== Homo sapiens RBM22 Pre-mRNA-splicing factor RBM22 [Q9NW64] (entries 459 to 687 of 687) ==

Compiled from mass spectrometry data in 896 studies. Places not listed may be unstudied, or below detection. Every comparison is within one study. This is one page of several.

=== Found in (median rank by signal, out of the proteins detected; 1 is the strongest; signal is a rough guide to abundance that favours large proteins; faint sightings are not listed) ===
  granulosa cells	#2600 of 4600 (1 study)
  urothelial cells (Homo sapiens with BK polyomavirus)	#3400 of 7500 (1 study)
  coronary artery smooth muscle cells	#2500 of 4000 (1 study)
  IGROV1 cells	#2800 of 5200 (1 study)
  HCCLM3 cells	#3000 of 5800 (1 study)
  SK-N-SH cells (Homo sapiens with West Nile virus)	#2200 of 3200 (1 study)
  HSC-6 cells	#2200 of 3200 (1 study)
  monocyte-derived mature dendritic cells (Homo sapiens with Human alphaherpesvirus 1)	#2500 of 3900 (1 study)
  iPSC-derived dopaminergic neurons	#3700 of 8800 (1 study)
  umbilical vein endothelial cells	#3000 of 5900 (3 studies, 2200 to 3100)
  OVSAHO cells	#2800 of 5000 (1 study)
  HFF-1 cells	#3400 of 7200 (2 studies, 2800 to 4000)
  LM3 cells	#2900 of 5300 (1 study)
  ERα-CALUX cells	#2700 of 4700 (1 study)
  iPSC-derived neurons	#3300 of 6900 (5 studies, 1800 to 4000)
  white matter	#3300 of 6900 (1 study)
  brain microvascular endothelial cells	#2800 of 4900 (5 studies, 2500 to 4600)
  jejunal mucosa	#3200 of 6400 (1 study)
  U-87 MG cells	#3500 of 7900 (2 studies, 3400 to 3700)
  glioblastoma stem cells	#2300 of 3400 (1 study)
  monocyte-derived mature dendritic cells (Homo sapiens with Human alphaherpesvirus 2)	#2500 of 3800 (1 study)
  LNCaP cells	#3200 of 6400 (4 studies, 2500 to 3900)
  SK-MEL-239 cells	#2800 of 4700 (1 study)
  cultured breast cell line	#3400 of 6900 (1 study)
  prefrontal cortex	#3800 of 8500 (1 study)
  breast tumor	#2800 of 4700 (4 studies, 2000 to 3400)
  iPSC-derived cardiomyocyte differentiation culture	#2700 of 4400 (1 study)
  pluripotent stem cell-derived neurons	#2600 of 4100 (1 study)
  articular chondrocytes	#3500 of 7200 (1 study)
  cardiac organoids	#3300 of 6600 (1 study)
  honeycomb cyst airway	#2500 of 3500 (1 study)
  enteroids	#3300 of 6300 (1 study)
  gingival fibroblasts (Homo sapiens with Human alphaherpesvirus 1)	#3000 of 5200 (1 study)
  LM2 cells	#3600 of 7400 (1 study)
  oral squamous cell carcinoma	#2800 of 4600 (1 study)
  BT-474 cells	#3200 of 5800 (4 studies, 1200 to 3300)
  dermal fibroblasts	#3200 of 5900 (5 studies, 2700 to 5100)
  stem cell-derived islets	#2800 of 4700 (1 study)
  glioblastoma cells	#3400 of 6800 (4 studies, 1800 to 5000)
  colon goblet cells	#3400 of 6800 (1 study)
  pancreatic islets	#3200 of 5800 (2 studies, 2500 to 3900)
  AGS cells	#3100 of 5300 (3 studies, 3000 to 3100)
  N/TERT keratinocytes	#2900 of 4700 (1 study)
  BeWo b30 cells	#2700 of 4000 (1 study)
  HFFF-TERT fibroblasts (Homo sapiens with human cytomegalovirus)	#3200 of 5800 (1 study)
  HUVEC	#3500 of 6500 (5 studies, 2500 to 3700)
  ES-2 cells	#3000 of 4800 (1 study)
  MDA-MB-231-LM2 cells	#3300 of 5600 (1 study)
  microglia	#3700 of 7200 (1 study)
  DKFZ-BT40 cells	#3300 of 5600 (1 study)
  cancer-associated fibroblasts	#3600 of 6700 (2 studies, 3400 to 3800)
  blood neutrophils	#2900 of 4400 (4 studies, 2600 to 3200)
  NIH:OVCAR-3 cells	#3100 of 4900 (1 study)
  liver	#3400 of 5800 (4 studies, 2700 to 4400)
  iPSC-derived midbrain dopaminergic neurons	#3600 of 6800 (2 studies, 3100 to 4200)
  cortical organoids	#3100 of 4900 (3 studies, 2900 to 3200)
  esophagus	#3400 of 5900 (2 studies, 3300 to 3500)
  jejunal enterocytes	#3500 of 6200 (1 study)
  CaOV3 cells	#3200 of 5000 (1 study)
  hepatocytes	#3200 of 5200 (2 studies, 3200 to 3300)
  HepAD38 cells	#3000 of 4400 (1 study)
  intestinal organoid monolayers (Homo sapiens with microbial community)	#3600 of 6300 (1 study)
  EGI-1 cells	#3400 of 5800 (1 study)
  DKFZ-BT66 cells	#3400 of 5700 (1 study)
  exocrine pancreas	#3700 of 6700 (1 study)
  aortic smooth muscle cells	#3300 of 5300 (1 study)
  iPSC-derived myoblasts	#3400 of 5700 (1 study)
  HFF-1 cells (Homo sapiens with Human betaherpesvirus 5)	#3300 of 5100 (1 study)
  head and neck squamous cell carcinoma tumor	#4400 of 9200 (1 study)
  KURAMOCHI cells	#3300 of 5100 (1 study)
  hepatic stellate cells	#3700 of 6400 (1 study)
  lung microvascular endothelial cells	#3200 of 4600 (1 study)
  patient-derived tumoroids	#3800 of 6600 (1 study)
  organotypic epidermis	#3900 of 6700 (1 study)
  craniopharyngioma	#3400 of 5300 (1 study)
  blastocyst	#3600 of 5800 (1 study)
  differentiated neural progenitor cells	#3700 of 5900 (1 study)
  skin	#3500 of 5300 (2 studies)
  liver spheroids	#3700 of 5900 (1 study)
  liver metastasis	#4100 of 7000 (1 study)
  bronchial epithelial cells (Homo sapiens with Severe acute respiratory syndrome coronavirus 2)	#3600 of 5400 (1 study)
  bone marrow mesenchymal stromal cells	#3800 of 5800 (1 study)
  synovial fibroblasts	#3900 of 6000 (1 study)
  exocrine pancreas parenchyma	#4000 of 5900 (1 study)
  skin organoid epidermis	#4500 of 7100 (1 study)
  placenta barrier model	#4800 of 7000 (1 study)
  cholangiocytes	#5100 of 7500 (1 study)

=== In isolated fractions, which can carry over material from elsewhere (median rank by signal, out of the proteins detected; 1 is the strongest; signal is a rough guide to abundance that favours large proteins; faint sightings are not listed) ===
  U2OS cells, chromatin	#360 of 3600 (2 studies, 260 to 460)
  HEK293F cells, nucleus	#460 of 5100 (1 study)
  U2OS cells, nucleus	#360 of 3100 (1 study)
  HEK293 cells, chromatin	#450 of 4500 (1 study)
  Huh7 cells, nucleus	#510 of 4200 (1 study)
  foreskin fibroblasts, nucleus	#650 of 4500 (1 study)
  HEK293 cells, polysome fractions 11-20	#540 of 2300 (1 study)
  HEK293T cells, microsomes	#910 of 6400 (1 study)
  HCT116 cells, nucleus	#650 of 2700 (1 study)
  HEK293 cells, Sarkosyl-soluble fraction	#740 of 3300 (1 study)
  naive pluripotent stem cells, chromatin	#1100 of 5600 (1 study)
  KBM-7 cells, chromatin	#870 of 3200 (1 study)
  iPSC-derived cardiac fibroblast matrix, decellularized extracellular matrix	#1300 of 5700 (1 study)
  kidney organoids, extracellular matrix	#1100 of 3500 (1 study)
  K562 cells, NP-40-soluble fraction	#1400 of 5400 (1 study)
  MDA-MB-231 cells, nucleus	#1300 of 4600 (1 study)
  IMR-90 cells, insoluble fraction	#1600 of 7300 (1 study)
  fibroblasts, nucleus (Homo sapiens with Murine respirovirus)	#1600 of 6600 (1 study)
  fibroblasts, nucleus	#1600 of 6600 (1 study)
  engineered vascular tissue, ECM-enriched extract (guanidine)	#2300 of 7800 (1 study)

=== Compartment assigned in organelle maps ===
  nucleus	U2OS cells, NCI-H1568 cells, NCI-H1975 cells, NCI-H2009 cells, NCI-H727 cells, Flp-In 293 cells, liver, HEK293 cells, SGBS adipocytes, THP-1 cells, iNeurons, CFBE41o- cells

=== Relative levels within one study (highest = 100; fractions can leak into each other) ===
  PLB-985 cells 100, SIG-M5 cells 80, Mono-Mac-6 cells 68, THP-1 cells 67, down to KG-1a cells 37
  KYSE-270 cells 100, SU.86.86 cells 59, TT cells 53, COR-L24 cells 49
  HLE cells 100, PH5CH hepatocytes 86, HLF cells 80, HuH-1 cells 75, down to PLC/PRF/5 cells 45
  AsPC-1 cells 100, PANC-1 cells 91, SW1990 cells 75, HPAC cells 73, down to Panc 10.05 cells 54
  PH5CM-LTb1 cells 100, PH5CH-LTm cells 93, HLE cells 88, PH5CH cells 75, down to PLC/PRF/5 cells 40
  fractions of neural stem cells: nucleus 100, whole 29, cytosol 27
  fractions of HEK293T cells: microsomes 100, whole 65, REEP5-positive ER membrane vesicles 51
  fractions of HEK293T cells: microsomes 100, SEC61b-positive ER membrane vesicles 48, whole 45

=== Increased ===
  NS1 G184R vs NS1 G184 virus (F103/M106 background) — human A549 cells — 2× (n=6)
  NS1 G184R vs NS1 G184 virus (dsRNA-binding mutant, F103/M106 background) — human A549 cells — 1.9× (n=6)
  PRDX6 knockdown vs control siRNA — human A549 lung carcinoma cells — 2.4× (n=3)
  BT-549 triple-negative breast cancer cells vs non-tumorigenic MCF-10A cells — human BT-549 breast cancer cells vs human MCF-10A breast epithelial cells — 1.6× (n=9)
  day 25 vs day 0 of differentiation — human cerebral organoids derived from stem cells — 1.4× (n=4)
  embryoid bodies vs iPSCs — embryoid bodies differentiated from human hi12 iPSCs vs human hi12 induced pluripotent stem cells — 1.3× (n=3)
  AAV5 triple transfection (72 h) vs mock transfection — human FreeStyle 293-F (HEK293) suspension cells — 1.6× (n=3)
  MLN4924 vs DMSO in complete medium — human HEK293T cells — 1.7× (n=4)
  narciclasine (24 h) vs DMSO — human HMC3 microglial cells — 1.9× (n=3)
  Torin2 (24 h) vs DMSO — human HMC3 microglial cells — 1.7× (n=3)
  day 12 vs day 0 of neuronal differentiation — H9 human embryonic stem cells differentiating into induced neurons by NGN2 induction — 1.4× (n=2)
  iPSC 201B7 vs parental dermal fibroblasts — human induced pluripotent stem cells 201B7 vs human dermal fibroblasts HDF1388 in culture — 3× (n=3)
  day 3 vs day 0 of doxycycline-induced NGN3 differentiation — human NGN3-inducible iPSC-derived neurons (NGN3m line) differentiated in culture — 2.5× (n=3)
  day 5 vs day 0 of doxycycline-induced NGN3 differentiation — human NGN3-inducible iPSC-derived neurons (NGN3m line) differentiated in culture — 1.7× (n=3)
  day 7 of differentiation vs day 0 iPSCs — human Ff-I01 iPSCs differentiated into hepatocyte-like cells in 2D culture — 1.8× (n=3)
  day 9 of differentiation vs day 0 iPSCs — human Ff-I01 iPSCs differentiated into hepatocyte-like cells in 2D culture — 1.4× (n=3)
  day 11 of differentiation vs day 0 iPSCs — human Ff-I01 iPSCs differentiated into hepatocyte-like cells in 2D culture — 1.4× (n=3)
  activation for 6 h vs unstimulated — human Jurkat T cells — 1.7× (n=3)
  activation for 18 h vs unstimulated — human Jurkat T cells — 1.6× (n=3)
  chronic BRAF-inhibitor resistant vs parental, both DMSO-treated — human K029A melanoma cells — 1.4× (n=3)
  TGF-β1 (48 h) vs untreated — culture medium of human kidney PDGFRβ+ mesenchymal cells — 2.2× (n=3)
  hepatocellular carcinoma tumor vs adjacent non-tumor tissue — liver tissue from patients with hepatocellular carcinoma — 2.4× (n=124)
  10 µM TCBPS vs DMSO (4 days) — in vitro differentiated human SGBS adipocytes — 1.7× (n=4)
  rosiglitazone vs DMSO (8 days) — in vitro differentiated human SGBS adipocytes — 1.5× (n=3)
  10 µM TBBPA vs DMSO (8 days) — in vitro differentiated human SGBS adipocytes — 1.7× (n=4)
  10 µM TBBPS vs DMSO (8 days) — in vitro differentiated human SGBS adipocytes — 1.8× (n=4)
  10 µM TCBPS vs DMSO (8 days) — in vitro differentiated human SGBS adipocytes — 1.7× (n=4)
  oxaliplatin vs untreated, both with scramble siRNA — human SW620 colorectal cancer cells — 4.7× (n=3)
  oxaliplatin vs untreated, both with OGT knockdown — human SW620 colorectal cancer cells — 2.6× (n=3)
  Pladienolide B (1.5 nM, 48 h) vs untreated — human SW620 colorectal adenocarcinoma cells — 1.3× (n=3)

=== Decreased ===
  ITM2B knockdown vs control — migrasomes purified from human 786-O renal carcinoma cells — 2.5× (n=3)
  4 Gy ionizing radiation vs unirradiated, both PRDX6 knockdown — human A549 lung carcinoma cells — 1.9× (n=3)
  EBV infection (4 days) vs uninfected — primary B cells isolated from human peripheral blood and cultured — 1.3× (n=3)
  EBV infection (7 days) vs uninfected — primary B cells isolated from human peripheral blood and cultured — 1.4× (n=3)
  EBV infection (14 days) vs uninfected — primary B cells isolated from human peripheral blood and cultured — 1.4× (n=3)
  EBV infection (28 days) vs uninfected — primary B cells isolated from human peripheral blood and cultured — 1.6× (n=3)
  prototypic OROV BeAn infection vs mock — brain organoids derived from human induced pluripotent stem cells — 1.9× (n=3)
  novel reassortant OROV infection vs mock — brain organoids derived from human induced pluripotent stem cells — 1.8× (n=3)
  day 120 vs day 0 of differentiation — human cerebral organoids derived from stem cells — 1.4× (n=4)
  90 days of differentiation vs undifferentiated stem cells — human neocortex-derived neuroepithelial stem cell cultures — 1.7× (n=3)
  ionizing radiation-induced senescence vs proliferating cells — human hTERT RPE-1 retinal pigment epithelial cells — 2.4× (n=4)
  day 7 vs day 0 of differentiation — human imBMEP-A immortalized bone marrow erythroid progenitor cells — 1.7× (n=8)
  Ngn2-induced neurons (18 days) vs hiPSCs — human hiPSC-derived Ngn2-induced neurons vs human hiPSCs — 1.7× (n=2)
  day 7 of neuronal induction vs undifferentiated iPSCs — human iPSC-derived cells carrying doxycycline-inducible NGN2, cultured feeder-free — 1.6× (n=3)
  day 14 of neuronal induction vs undifferentiated iPSCs — human iPSC-derived cells carrying doxycycline-inducible NGN2, cultured feeder-free — 1.7× (n=3)
  day 60 vs day 5 of maturation, cTnC D65A mutant — human iPSC-derived cardiomyocytes — 4.2× (n=3)
  day 21 of neuronal differentiation vs undifferentiated iPSCs — human KOLF2.1J iPSCs differentiated into neurons in culture — 1.6× (n=5)
  HSV-1 (MOI 0.1, 5 days) vs mock infection — human iPSC-derived (KOLF2.1J) neurons differentiated for 21 days — 1.8× (n=3)
  day 21 of differentiation vs day 0 iPSCs — human Ff-I01 iPSCs differentiated into hepatocyte-like cells in 2D culture — 1.3× (n=3)
  TGF-β1 (96 h) vs untreated — culture medium of human kidney PDGFRβ+ mesenchymal cells — 1.9× (n=3)
  RUNX1 depletion vs control — RNA-crosslinked protein interphase (OOPS) from human KU812 cells — 1.4× (n=3)
  LNCaP prostate cancer cells vs benign RWPE-1 cells, both in MEM — human LNCaP prostate cancer cells vs human RWPE-1 benign prostate epithelial cells — 1.9× (n=3)
  palbociclib (7 days) vs DMSO, in serum-containing medium — human MDA-MB-231 breast cancer cells — 2.3× (n=2)
  palbociclib (7 days) vs DMSO, serum-free medium for the last 24 h — human MDA-MB-231 breast cancer cells — 2× (n=3)
  PMA (96 h) vs untreated — human MO3.13 oligodendroglial cell line — 1.5× (n=3)
  wheldone (1 µM, 24 h) vs DMSO — human OV231 ovarian cancer cells — 1.5× (n=3)
  PC3 prostate cancer cells vs benign RWPE-1 cells, both in MEM — human PC3 prostate cancer cells vs human RWPE-1 benign prostate epithelial cells — 2.1× (n=3)
  palbociclib 6 days vs 2 days — human RPE1 cells arrested in G1 with palbociclib — 1.4× (n=3)
  palbociclib alone (enlarged) vs palbociclib plus Torin1 for 6 days — human RPE1 cells arrested in G1 with palbociclib — 1.4× (n=3)
  enlarged cells vs contact-inhibited cells, both in palbociclib for 6 days — human RPE1 cells arrested in G1 with palbociclib — 1.4× (n=3)
  retinoic acid (7 days) vs vehicle — human SH-SY5Y neuroblastoma cells — 1.8× (n=3)
  FB23-2 (8 µM, 24 h) vs DMSO — patient-derived SU-DIPGXIII diffuse midline glioma cells — quantified only in DMSO control (n=3)
  20 nm ammonium gold nanoparticles (15 µg/mL, 24 h) vs untreated — undifferentiated human THP-1 monocytic cells — 1.7× (n=3)
  lytic reactivation vs latent, both UV-crosslinked — XRNAX interphase extracts from KSHV-infected human TREx-BCBL1-RTA cells — 6.4× (n=2)
  reconditioning with whole blood vs decellularized — tissue-engineered human veins — 1.3× (n=15)
  aging vs control — human WI-38 fibroblast cells — 2.2×

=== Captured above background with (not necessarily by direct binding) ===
  GST-Spike tail (1237-1273) pull-down vs GST alone — glutathione-Sepharose pull-downs from human 293T cell lysate — quantified only in Full tail (n=3)
  KRAS G12V PhastID pull-down vs no-bait control — PhastID proximity-labeling streptavidin pull-downs from human A549 cells — 2.5× (n=3)
  anti-SND1 pull-down vs IgG, uninfected cells — co-immunoprecipitations from human A549-ACE2 cells — 2.4× (n=2)
  RBM42-APEX2 pull-down vs parental control without APEX2, untreated — streptavidin pull-downs of biotinylated nuclear proteins from human HCT116 cells — quantified only in RBM42-APEX2 untreated (n=3)
  RBM42-APEX2 pull-down vs parental control without APEX2, both etoposide-treated — streptavidin pull-downs of biotinylated nuclear proteins from human HCT116 cells — quantified only in RBM42-APEX2 etoposide (n=3)
  UTP4-GFP pull-down vs control — anti-GFP pull-downs from human HCT116 cells — 2.6× (n=3)
  EYA4-APEX vs cytosolic APEX — APEX proximity-labelling streptavidin pull-downs from human HEK293 cells expressing mu-opioid receptor — 4.6× (n=3)
  EHMT2-BirA*Flag pull-down vs BirA*Flag alone — streptavidin pull-downs from human HEK293 cells — 6.7× (n=3)
  BirA*Flag-tLT330 pull-down vs BirA*Flag alone — streptavidin pull-downs from human HEK293 cells — 2.8× (n=3)
  N-terminal BirA-PAX3-FOXO1 proximity labelling vs BirA alone — streptavidin pull-downs of biotinylated proteins from human HEK293T cells — 4.8× (n=4)
  C-terminal BirA-PAX3-FOXO1 proximity labelling vs BirA alone — streptavidin pull-downs of biotinylated proteins from human HEK293T cells — 3× (n=4)
  organic solvent extraction followed by Ti4+-IMAC capture vs total cell lysate — human 293T cells — 42× (n=3)
  organic solvent extraction of cross-linked nucleic acid-protein complexes vs total cell lysate — human 293T cells — 6.6× (n=3)
  ZBTB11-GFP pull-down vs GFP alone — anti-GFP chromatin pull-downs from human HEK293T cells with doxycycline-induced GFP-tagged protein — quantified only in ZBTB11-GFP (n=2)
  BioID-Myc-EYA4 pull-down vs BioID-Myc alone — streptavidin pull-downs of biotinylated proteins from human HEK293T cells expressing BioID-Myc constructs — 3.4× (n=4)
  E6AP-Ub conjugate pull-down vs ubiquitin bait pull-down — Strep-Tactin XT pull-downs from human HEK293T cell lysate — 3.1× (n=3)
  Flag-p62 pull-down vs empty vector pull-down — anti-Flag pull-downs from human HEK293T cells — 5.1× (n=3)
  SAD P protein wild-type pull-down vs negative control pull-down — pull-downs from human HEK293T cells — 4.4× (n=3)
  SAD P protein S179P mutant pull-down vs negative control pull-down — pull-downs from human HEK293T cells — 2.8× (n=3)
  APEX2-lamin A fusion vs free APEX2 — streptavidin pull-downs of biotinylated proteins from live human HEK293T cells expressing APEX2 constructs — 2.1× (n=4)
  MCP-HSF1-VIRF2 pull-down vs unfused MCP pull-down — anti-FLAG pull-downs from human HEK293T cells expressing dCas9 and a CXCR4-targeting gRNA — 2.2× (n=4)
  MCP-E1A-HSF1-MLLx3 pull-down vs unfused MCP pull-down — anti-FLAG pull-downs from human HEK293T cells expressing dCas9 and a CXCR4-targeting gRNA — 2.3× (n=4)
  MYB ChIP vs IgG ChIP, both DMSO-treated — ChIP pull-downs of crosslinked chromatin from human Jurkat cells — 2.1× (n=4)
  anti-BAF155 pull-down vs rabbit IgG control — co-immunoprecipitations from nuclear fractions of human LNCaP-AR cells — quantified only in BAF155 LNCaP-AR (n=2)
  anti-ER pull-down vs rabbit IgG, both Nutlin-treated — RIME pull-downs from human MCF7 cells — quantified only in ER Nutlin (n=4)
  anti-PCGF6 pull-down vs rabbit IgG, DMSO-treated cells — RIME pull-downs from human OCI-Ly7 lymphoma cells — 3.2× (n=4)
  TurboID-PML wild type vs TurboID alone — streptavidin pull-downs from human U2OS cell lines stably expressing TurboID constructs — quantified only in PML WT (n=3)
  HA-RPB3 pull-down vs untagged control pull-down — anti-HA pull-downs of the chromatin fraction from human U2OS SPT6-AID cells — 2.4× (n=3)
  MCL1 pull-down vs control IgG, in HUWE1 siRNA cells — immunoprecipitates from human U2OS cells — quantified only in MCL1 IP, HUWE1 knockdown (n=3)

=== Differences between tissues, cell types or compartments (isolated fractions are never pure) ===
  nucleus vs cytosol, resting cells — Homo sapiens CD4+ T cells — 4.4× higher (n=3)
  nucleus vs cytoplasm in mock-infected cells — Homo sapiens cultured cells — 19× higher (n=4)
  foreskin fibroblasts vs H9 embryonic stem cells — Homo sapiens — 1.4× lower (n=3)
  foreskin fibroblasts vs HS980 embryonic stem cells — Homo sapiens — 1.5× lower (n=3)
  nuclear vs cytoplasmic fraction, mock-infected — Homo sapiens foreskin fibroblasts — 19× higher (n=3)
  nuclear fraction vs cytoplasmic fraction — Homo sapiens HEK293F cells — 24× higher (n=4)
  microsomes vs cell lysate — human HEK293T cells expressing cleavable epitope-tagged REEP5 — 1.5× higher (n=3)
  microsomes vs cell lysate — human HEK293T cells expressing cleavable epitope-tagged SEC61b — 1.9× higher (n=3)
  HUVECs vs iPSCs — Homo sapiens — 2.7× lower (n=3)
  neurites vs somata, wild-type ZNF804A — Homo sapiens iPSC-derived cortical neurons — 1.8× lower (n=5)
  CD44-negative GLAST-negative oligodendrocyte-like cells vs CD44-positive GLAST-positive astrocyte-like cells — sorted cells of the IDH1-mutant astrocytoma-derived line LGG275 after growth factor withdrawal — 1.6× higher (n=3)
  nucleus vs whole cell input — human neural stem cells — 3.4× higher (n=4)
  nucleus vs cytosol — human neural stem cells — 3.5× higher (n=4)

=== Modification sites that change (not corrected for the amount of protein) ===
  K315 acetylation (Q9NW64): MS-275 (3 µM, 24 h) vs untreated — human HAP1 cells — 1.3× lower (n=3)
  S142 phosphorylation (Q9NW64): 10% serum (10 min) vs untreated — human DLD-1 cells — 26× lower (n=4)
  S142 phosphorylation (Q9NW64): 10% serum (10 min) vs untreated — human ML-1 cells — 12× lower (n=4)
  S142 phosphorylation (Q9NW64): cisplatin for 24 h vs untreated, V5 control cells — human OVCAR5 ovarian cancer cells — quantified only in V5 untreated (n=4)
  S142 phosphorylation (Q9NW64): LB-100 (4 µM, 12 h) vs untreated — human SW-480 colorectal adenocarcinoma cells — 2.2× higher (n=4)